# Cricetulus griseus I79_017917 (Nuclear pore complex protein Nup98-Nup96)

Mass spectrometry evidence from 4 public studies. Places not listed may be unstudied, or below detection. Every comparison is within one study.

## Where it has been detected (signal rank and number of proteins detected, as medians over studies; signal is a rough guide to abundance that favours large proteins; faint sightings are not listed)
* CHO-K1GS cells [no. 310 of 4700 (1 study)]
* CHO-K1 cells [no. 670 of 4400 (3 studies, 280 to 1300)]
* V79 cells [no. 1500 of 2200 (1 study)]